## CHLRE_12g544450v5 (Flagellar associated protein) in Chlamydomonas reinhardtii

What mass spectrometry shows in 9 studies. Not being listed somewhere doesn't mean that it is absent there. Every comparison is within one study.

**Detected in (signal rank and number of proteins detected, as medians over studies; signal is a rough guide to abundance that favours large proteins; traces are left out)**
* cultured cells	no. 640 of 4000 (6 studies, 180 to 6100)

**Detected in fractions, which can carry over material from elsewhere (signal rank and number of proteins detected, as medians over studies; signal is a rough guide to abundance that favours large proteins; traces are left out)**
* cultured cells, extracellular vesicles	no. 22 of 1400 (1 study)
* cultured cells, thylakoids	no. 420 of 2200 (1 study)

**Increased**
* Chlamydomonas reinhardtii CC-125 cells grown photoautotrophically in HSM medium under low light; phot mutant vs wild type: quantified only in phot mutant (n=3)